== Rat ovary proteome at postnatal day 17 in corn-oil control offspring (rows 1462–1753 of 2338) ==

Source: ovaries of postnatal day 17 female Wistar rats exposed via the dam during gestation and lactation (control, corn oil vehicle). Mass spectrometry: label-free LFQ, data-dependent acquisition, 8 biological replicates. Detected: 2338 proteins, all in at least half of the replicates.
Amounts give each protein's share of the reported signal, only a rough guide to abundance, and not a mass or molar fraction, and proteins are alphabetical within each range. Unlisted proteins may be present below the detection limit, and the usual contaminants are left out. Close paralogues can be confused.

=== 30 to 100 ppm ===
A2m
Abhd12
Ada
Adrm1
Aif1l
Akap12
Aldh1l1
Aldh4a1
Atxn2l
Bcas2
Bpnt2
Bud31
Bzw2
Cadm1
Casp6
Casp7
Ccdc47
Cdc16
Cdc23
Cdc73
Cenpv
Cfap20
Cfh
Chtop
Clta
Cmas
Cnot1
Cnot2
Cnpy4
Col15a1
Commd9
Coro1a
Cox7a2
Cpox
Csad
Csde1
Csnk1a1
Ctsh
Ctsl
Cyfip1
Dbnl
Ddx50
Dis3
Edc4
Efl1
Ehd4
Eif2a
Emc2
Enpp1
Ephx2
Fah
Farp1
Foxo1
Galc
Gar1
Gatad2b
Gbe1
Gbp2
Gca
Gnai2/Gnai1
Gnl1
Gns
Gpam
Gpd2
Gpx3
Grpel1
Gsr
Idi1
Khdc3
Lama5
Lasp1
Lcmt1
Lhpp
Map1b
Marcks
Mbd3
Mbnl2
Mcts1
Metap2
Mfge8
Mgst3
Msi2
Msn
Naa15
Nckap1
Ncstn
Ndrg3
Ndufb6
Ndufv3
Nfix
Nol6
Nop58
Nploc4
Npm2
Nudcd1
Nup98
Nxf1
Ociad1
Ogt
P20767 – Ig lambda-2 chain C region
Pabpc4
Pdpr
Pef1
Pfdn2
Pfdn5
Pgm5
Pigs
Pin4
Polr2c
Ppic
Ppm1g
Ppp1r14b
Ppp3r1
Psmd4
Ptrh2
Purb
Pus7
Pyroxd2
Qrich1
Rad21
Rbp4
Rbpms
Rnmt
Ro60
Rpe
Rsl1d1
Sarnp
Scfd2
Serpind1
Sh3gl1
Siae
Sil1
Slc25a13
Slc27a3
Snx18
Spr
Spryd4
Stat3
Sult1a1
Tbc1d15
Thoc6
Tpm2
Tpm4
Trip12
Trmt112
Uap1
Ube2m
Ubxn1
Ufm1
Uso1
Usp10
Vrk1
Wdr82

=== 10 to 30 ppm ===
Aak1
Abi1
Acp2
Ago2
Aip
Akr1e2
Arhgef1
Arl8b
Arpc5
Arsl
Ascc3
Atp1b1
Atp5mk
Atp6v1g1
Bles03
C5
Cars1
Cd2ap
Cd34
Cdk2
Cdk9
Cfl2
Chchd2
Cnot10
Col3a1
Col5a1
Cpa1
Cpne1
Csk
Cwf19l1
Czib
Dcun1d1
Ddx39a
Dlg1
Dnajc10
Dsg4
Eif4g3
Eml4
Eps15
Eps15l1
F12
Fn3krp
Fubp3
Gba
Git2
Gnb4
Gnpda1
Gss
Gstz1
Guk1
Hint2
Idh3g
Ilkap
Impa1
Impdh1
Inhca
Inpp1
Ints3
Kctd14
Kng1
Lsm3
Lsm4
Lxn
Mapk14
Mgll
Mob4
Mpi
Mrc1
Mrps18b
Mtch2
Mtr
Naa50
Nae1
Naxd
Ncbp1
Ncln
Npc2
Nup214
Nup58
Nup62
Oga
P4ha2
Pdp1
Pgrmc2
Pigt
Plbd2
Plin2
Pml
Pofut2
Pold1
Pon3
Ppm1b
Ppm1f
Ppp1cc
Prpf4
Prpf6
Prxl2a
Ptges2
Ptpn9
Pycr3
Rala/Ralb
Rbmx
Rfc2
Rmdn2
Scrn2
Sdf4
Sec61b
Sirt2
Slc27a1
Smad5/Smad1
Smarcd2
Snrnp40
Snw1
Spart
Sqstm1
Swi5
Tapbp
Tbca
Tbcb
Timm8a
Tinagl1
Tmod3
Tnc
Tomm22
Ttc1
Ube2b
Ube2z
Ublcp1
Ubqln4
Uchl3
Uqcr11
Utp4
Vasp
Vbp1
Wdr77
Ybx2
Zfp207
Zfr
Zyx